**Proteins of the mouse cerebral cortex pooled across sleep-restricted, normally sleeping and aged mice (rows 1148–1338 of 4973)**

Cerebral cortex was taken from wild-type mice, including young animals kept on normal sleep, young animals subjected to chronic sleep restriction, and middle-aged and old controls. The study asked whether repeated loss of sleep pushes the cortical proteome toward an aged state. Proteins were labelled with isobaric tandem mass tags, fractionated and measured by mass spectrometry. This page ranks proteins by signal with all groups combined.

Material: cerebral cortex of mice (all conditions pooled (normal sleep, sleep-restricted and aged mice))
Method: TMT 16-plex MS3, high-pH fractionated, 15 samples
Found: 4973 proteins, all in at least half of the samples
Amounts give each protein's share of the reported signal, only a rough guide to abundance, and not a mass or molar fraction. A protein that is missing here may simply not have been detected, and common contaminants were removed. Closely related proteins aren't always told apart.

Syntaxin-12 (Stx12) [Q9ER00]: 0.023%; Reticulocalbin-2 (Rcn2) [Q8BP92]: 0.023%; RIMS-binding protein 2 (Rimbp2) [Q80U40]: 0.023%; Neuronal pentraxin receptor (Nptxr) [Q99J85]: 0.023%; Guanine nucleotide-binding protein G(I)/G(S)/G(O) subunit gamma-2 (Gng2) [P63213]: 0.023%; Fatty acid-binding protein, heart (Fabp3) [P11404]: 0.023%; Na(+)/H(+) exchange regulatory cofactor NHE-RF1 (Nherf1) [P70441]: 0.023%; Inositol polyphosphate 5-phosphatase OCRL (Ocrl) [Q6NVF0]: 0.023%; Sorting nexin-4 (Snx4) [Q91YJ2]: 0.023%; NADH dehydrogenase [ubiquinone] 1 alpha subcomplex subunit 7 (Ndufa7) [Q9Z1P6]: 0.023%; Threonine synthase-like 1 (Thnsl1) [Q8BH55]: 0.023%; Sorting nexin-5 (Snx5) [Q9D8U8]: 0.023%; Regulator of G-protein signaling 7 (Rgs7) [O54829]: 0.023%; RAC-gamma serine/threonine-protein kinase (Akt3) [Q9WUA6]: 0.023%; Sideroflexin-1 (Sfxn1) [Q99JR1]: 0.023%; Drebrin-like protein (Dbnl) [Q62418]: 0.023%; Non-POU domain-containing octamer-binding protein (Nono) [Q99K48]: 0.023%; Synaptotagmin-12 (Syt12) [Q920N7]: 0.023%; NADH-cytochrome b5 reductase 3 (Cyb5r3) [Q9DCN2]: 0.023%; Catenin alpha-1 (Ctnna1) [P26231]: 0.023%; Beta-arrestin-1 (Arrb1) [Q8BWG8]: 0.023%; Plexin-D1 (Plxnd1) [Q3UH93]: 0.023%; Engulfment and cell motility protein 2 (Elmo2) [Q8BHL5]: 0.023%; Cytochrome c oxidase subunit 7C, mitochondrial (Cox7c) [P17665]: 0.023%.
Proteasome subunit alpha type-2 (Psma2) [P49722]: 0.023%; 116 kDa U5 small nuclear ribonucleoprotein component (Eftud2) [O08810]: 0.023%; Myosin phosphatase Rho-interacting protein (Mprip) [P97434]: 0.023%; Phospholipid hydroperoxide glutathione peroxidase GPX4 (Gpx4) [O70325]: 0.023%; Guanine nucleotide-binding protein-like 1 (Gnl1) [P36916]: 0.023%; Beta-synuclein (Sncb) [Q91ZZ3]: 0.023%; C-Jun-amino-terminal kinase-interacting protein 3 (Mapk8ip3) [Q9ESN9]: 0.023%; Centrosomal protein of 170 kDa protein B (Cep170b) [Q80U49]: 0.023%; Cytoskeleton-associated protein 4 (Ckap4) [Q8BMK4]: 0.023%; Protein PRRC2C (Prrc2c) [Q3TLH4]: 0.023%; Copine-4 (Cpne4) [Q8BLR2]: 0.023%; Ras GTPase-activating-like protein IQGAP2 (Iqgap2) [Q3UQ44]: 0.023%; D-beta-hydroxybutyrate dehydrogenase, mitochondrial (Bdh1) [Q80XN0]: 0.023%; Semaphorin-7A (Sema7a) [Q9QUR8]: 0.023%; Calpain-5 (Capn5) [O08688]: 0.023%; Small ribosomal subunit protein uS17 (Rps11) [P62281]: 0.023%; MAP7 domain-containing protein 2 (Map7d2) [A2AG50]: 0.023%; Coatomer subunit gamma-1 (Copg1) [Q9QZE5]: 0.023%; COP9 signalosome complex subunit 2 (Cops2) [P61202]: 0.023%; Eukaryotic translation initiation factor 5B (Eif5b) [Q05D44]: 0.023%; Brefeldin A-inhibited guanine nucleotide-exchange protein 3 (Arfgef3) [Q3UGY8]: 0.022%; Calcium/calmodulin-dependent protein kinase kinase 1 (Camkk1) [Q8VBY2]: 0.022%; Protein kinase C and casein kinase substrate in neurons protein 2 (Pacsin2) [Q9WVE8]: 0.022%; DnaJ homolog subfamily A member 1 (Dnaja1) [P63037]: 0.022%.
Vacuolar protein sorting-associated protein 29 (Vps29) [Q9QZ88]: 0.022%; Laminin subunit gamma-1 (Lamc1) [P02468]: 0.022%; Protein phosphatase 1 regulatory subunit 12A (Ppp1r12a) [Q9DBR7]: 0.022%; RIKEN cDNA D430041D05 gene (D430041D05Rik) [A0A2R8VKG2]: 0.022%; Proteasome subunit alpha type-3 (Psma3) [O70435]: 0.022%; Transportin-3 (Tnpo3) [Q6P2B1]: 0.022%; EPM2A-interacting protein 1 (Epm2aip1) [Q8VEH5]: 0.022%; Guanine nucleotide-binding protein G(s) subunit alpha isoforms XLas (Gnas) [Q6R0H7]: 0.022%; Large ribosomal subunit protein P2 (Rplp2) [P99027]: 0.022%; Neuroligin-3 (Nlgn3) [Q8BYM5]: 0.022%; Aldehyde dehydrogenase 1A1 (Aldh1a1/Aldh1a7) [P24549]: 0.022%; PEX5-related protein (Pex5l) [Q8C437]: 0.022%; Gamma-aminobutyric acid receptor subunit alpha-1 (Gabra1) [P62812]: 0.022%; Histone H2AX (H2ax) [P27661]: 0.022%; Acyl-coenzyme A thioesterase 11 (Acot11) [Q8VHQ9]: 0.022%; DnaJ homolog subfamily B member 6 (Dnajb6) [O54946]: 0.022%; Protein O-GlcNAcase (Oga) [Q9EQQ9]: 0.022%; Glutaredoxin-1 (Glrx) [Q9QUH0]: 0.022%; EF-hand domain-containing protein D2 (Efhd2) [Q9D8Y0]: 0.022%; Apoptosis inhibitor 5 (Api5) [O35841]: 0.022%; Large ribosomal subunit protein uL11 (Rpl12) [P35979]: 0.022%; Very-long-chain 3-oxoacyl-CoA reductase (Hsd17b12) [O70503]: 0.022%; Protein phosphatase 1A (Ppm1a) [P49443]: 0.022%; Transferrin receptor protein 1 (Tfrc) [Q62351]: 0.022%.
Fibrinogen beta chain (Fgb) [Q8K0E8]: 0.022%; Nuclease EXOG, mitochondrial (Exog) [Q8C163]: 0.022%; Kinesin-like protein KIF3B (Kif3b) [Q61771]: 0.022%; Cytoplasmic dynein 1 intermediate chain 2 (Dync1i2) [O88487]: 0.022%; Eukaryotic translation initiation factor 3 subunit D (Eif3d) [O70194]: 0.022%; Thioredoxin-dependent peroxide reductase, mitochondrial (Prdx3) [P20108]: 0.022%; TBC1 domain family member 24 (Tbc1d24) [Q3UUG6]: 0.022%; Exocyst complex component 4 (Exoc4) [O35382]: 0.022%; Ganglioside-induced differentiation-associated protein 1 (Gdap1) [O88741]: 0.022%; Calsyntenin-1 (Clstn1) [Q9EPL2]: 0.022%; Noelin (Olfm1) [O88998]: 0.022%; ER membrane protein complex subunit 1 (Emc1) [Q8C7X2]: 0.022%; eIF5-mimic protein 2 (Bzw1) [Q9CQC6]: 0.022%; Guanine nucleotide-binding protein G(i) subunit alpha-1 (Gnai1) [B2RSH2]: 0.022%; GRIP1-associated protein 1 (Gripap1) [Q8VD04]: 0.022%; Dynactin subunit 4 (Dctn4) [Q8CBY8]: 0.022%; Integrin alpha-V (Itgav) [P43406]: 0.022%; Rab-like protein 6 (Rabl6) [Q5U3K5]: 0.022%; Ferrochelatase, mitochondrial (Fech) [P22315]: 0.022%; Prostaglandin E synthase 3 (Ptges3) [Q9R0Q7]: 0.022%; Acyl-coenzyme A thioesterase THEM4 (Them4) [Q3UUI3]: 0.022%; Ral GTPase-activating protein subunit alpha-1 (Ralgapa1) [Q6GYP7]: 0.022%; Protein LYRIC (Mtdh) [Q80WJ7]: 0.022%; Cytospin-B (Specc1) [Q5SXY1]: 0.022%.
Potassium voltage-gated channel subfamily A member 1 (Kcna1) [P16388]: 0.021%; Sodium-dependent neutral amino acid transporter SLC6A17 (Slc6a17) [Q8BJI1]: 0.021%; Sorbitol dehydrogenase (Sord) [Q64442]: 0.021%; Disks large-associated protein 4 (Dlgap4) [B1AZP2]: 0.021%; Delta-1-pyrroline-5-carboxylate dehydrogenase, mitochondrial (Aldh4a1) [Q8CHT0]: 0.021%; Cytochrome c oxidase subunit 6B1 (Cox6b1) [P56391]: 0.021%; Ornithine aminotransferase, mitochondrial (Oat) [P29758]: 0.021%; Host cell factor 1 (Hcfc1) [Q61191]: 0.021%; Diphosphoinositol polyphosphate phosphohydrolase 1 (Nudt3) [Q9JI46]: 0.021%; Phospholipid phosphatase 3 (Plpp3) [Q99JY8]: 0.021%; ATP-dependent translocase ABCB1 (Abcb1a/Abcb1b) [P21447]: 0.021%; Phosphoinositide 3-kinase regulatory subunit 4 (Pik3r4) [Q8VD65]: 0.021%; Peptidyl-prolyl cis-trans isomerase FKBP8 (Fkbp8) [O35465]: 0.021%; Rab GTPase-binding effector protein 1 (Rabep1) [O35551]: 0.021%; Eukaryotic translation initiation factor 3 subunit E (Eif3e) [P60229]: 0.021%; Synapsin-3 (Syn3) [Q8JZP2]: 0.021%; AP-3 complex subunit mu-2 (Ap3m2) [Q8R2R9]: 0.021%; NADH dehydrogenase [ubiquinone] 1 beta subcomplex subunit 8, mitochondrial (Ndufb8) [Q9D6J5]: 0.021%; Ras-specific guanine nucleotide-releasing factor 1 (Rasgrf1) [P27671]: 0.021%; DnaJ homolog subfamily A member 3, mitochondrial (Dnaja3) [Q99M87]: 0.021%; Protein phosphatase 1E (Ppm1e) [Q80TL0]: 0.021%; Copine-5 (Cpne5) [Q8JZW4]: 0.021%; RNA-binding motif protein, X chromosome (Rbmx) [Q9WV02]: 0.021%; NADH dehydrogenase [ubiquinone] iron-sulfur protein 6, mitochondrial (Ndufs6) [P52503]: 0.021%.
Peroxisomal acyl-coenzyme A oxidase 1 (Acox1) [Q9R0H0]: 0.021%; Coatomer subunit delta (Arcn1) [Q5XJY5]: 0.021%; Protein IMPACT (Impact) [O55091]: 0.021%; Disco interacting protein 2 homolog C (Dip2c) [E9PWR4]: 0.021%; NADH dehydrogenase [ubiquinone] iron-sulfur protein 7, mitochondrial (Ndufs7) [Q9DC70]: 0.021%; Serine/threonine-protein kinase MARK2 (Mark2) [Q05512]: 0.021%; ADP-ribosylation factor-like protein 8A (Arl8a) [Q8VEH3]: 0.021%; Exocyst complex component 8 (Exoc8) [Q6PGF7]: 0.021%; Zinc finger ZZ-type and EF-hand domain-containing protein 1 (Zzef1) [Q5SSH7]: 0.021%; Rho GTPase-activating protein 26 (Arhgap26) [Q6ZQ82]: 0.021%; Phosphoacetylglucosamine mutase (Pgm3) [Q9CYR6]: 0.021%; N-acylneuraminate cytidylyltransferase (Cmas) [Q99KK2]: 0.021%; Protocadherin 9 (Pcdh9) [F8VPK8]: 0.021%; Alpha-endosulfine (Ensa) [P60840]: 0.021%; Voltage-gated potassium channel subunit beta-2 (Kcnab2) [P62482]: 0.021%; Huntingtin-interacting protein 1-related protein (Hip1r) [Q9JKY5]: 0.021%; Protein phosphatase 1H (Ppm1h) [Q3UYC0]: 0.021%; Eukaryotic translation initiation factor 4 gamma 3 (Eif4g3) [Q80XI3]: 0.021%; Mitogen-activated protein kinase 10 (Mapk10) [Q61831]: 0.021%; Adenylate kinase isoenzyme 5 (Ak5) [Q920P5]: 0.021%; Sorting nexin-6 (Snx6) [Q6P8X1]: 0.021%; S-phase kinase-associated protein 1 (Skp1) [Q9WTX5]: 0.021%; Ubiquitin carboxyl-terminal hydrolase CYLD (Cyld) [Q80TQ2]: 0.021%; 2,4-dienoyl-CoA reductase [(3E)-enoyl-CoA-producing], mitochondrial (Decr1) [Q9CQ62]: 0.021%.
Arf-GAP with SH3 domain, ANK repeat and PH domain-containing protein 2 (Asap2) [Q7SIG6]: 0.021%; ATP-dependent (S)-NAD(P)H-hydrate dehydratase (Naxd) [Q9CZ42]: 0.021%; Nucleosome assembly protein 1-like 1 (Nap1l1) [P28656]: 0.021%; Vacuolar protein sorting-associated protein 51 homolog (Vps51) [Q3UVL4]: 0.021%; Serine/threonine-protein kinase SIK3 (Sik3) [Q6P4S6]: 0.021%; Serine protease inhibitor A3K (Serpina3k) [P07759]: 0.021%; Amine oxidase [flavin-containing] A (Maoa) [Q64133]: 0.021%; Mitochondrial carrier homolog 1 (Mtch1) [Q791T5]: 0.021%; Protein NDRG3 (Ndrg3) [Q9QYF9]: 0.021%; Syntaxin-binding protein 5 (Stxbp5) [Q8K400]: 0.021%; Alpha-1-syntrophin (Snta1) [Q61234]: 0.021%; Adipocyte plasma membrane-associated protein (Apmap) [Q9D7N9]: 0.021%; 26S proteasome non-ATPase regulatory subunit 6 (Psmd6) [Q99JI4]: 0.02%; Nucleophosmin (Npm1) [Q61937]: 0.02%; Cytochrome b-c1 complex subunit 8 (Uqcrq) [Q9CQ69]: 0.02%; Voltage-dependent R-type calcium channel subunit alpha-1E (Cacna1e) [Q61290]: 0.02%; Radixin (Rdx) [P26043]: 0.02%; DnaJ homolog subfamily A member 4 (Dnaja4) [Q9JMC3]: 0.02%; Proto-oncogene tyrosine-protein kinase Src (Src) [P05480]: 0.02%; Proteasome subunit beta type-4 (Psmb4) [P99026]: 0.02%; Nuclear mitotic apparatus protein 1 (Numa1) [E9Q7G0]: 0.02%; NADH dehydrogenase [ubiquinone] 1 beta subcomplex subunit 11, mitochondrial (Ndufb11) [O09111]: 0.02%; cAMP-dependent protein kinase catalytic subunit alpha (Prkaca) [P05132]: 0.02%; Phenylalanine--tRNA ligase alpha subunit (Farsa) [Q8C0C7]: 0.02%.
Spermine synthase (Sms) [P97355]: 0.02%; HECT domain E3 ubiquitin protein ligase 4 (Hectd4) [E9Q2E4]: 0.02%; RNA-binding protein 14 (Rbm14) [Q8C2Q3]: 0.02%; Serine/threonine-protein phosphatase 2A 56 kDa regulatory subunit alpha isoform (Ppp2r5a) [Q6PD03]: 0.02%; Core histone macro-H2A.1 (Macroh2a1) [Q9QZQ8]: 0.02%; Vacuolar protein sorting-associated protein 26A (Vps26a) [P40336]: 0.02%; Chromobox protein homolog 3 (Cbx3) [P23198]: 0.02%; Rho GTPase-activating protein 23 (Arhgap23) [Q69ZH9]: 0.02%; SERPINE1 mRNA-binding protein 1 (Serbp1) [Q9CY58]: 0.02%; Coronin-7 (Coro7) [Q9D2V7]: 0.02%; Phosphatidylserine lipase ABHD16A (Abhd16a) [Q9Z1Q2]: 0.02%; Mitochondrial carrier homolog 2 (Mtch2) [Q791V5]: 0.02%; Myosin light polypeptide 6 (Myl6) [Q60605]: 0.02%; Peptidyl-prolyl cis-trans isomerase B (Ppib) [P24369]: 0.02%; Transcriptional regulator protein Pur-beta (Purb) [O35295]: 0.02%; Membrane-associated guanylate kinase, WW and PDZ domain-containing protein 2 (Magi2) [Q9WVQ1]: 0.02%; Mannose-6-phosphate isomerase (Mpi) [Q924M7]: 0.02%; Hemopexin (Hpx) [Q91X72]: 0.02%; Phosphatidylinositol-binding clathrin assembly protein (Picalm) [Q7M6Y3]: 0.02%; Metallothionein-1 (Mt1) [P02802]: 0.02%; Unconventional myosin-VI (Myo6) [Q64331]: 0.02%; Threonine--tRNA ligase 2, cytoplasmic (Tars3) [Q8BLY2]: 0.02%; RuvB-like 1 (Ruvbl1) [P60122]: 0.02%.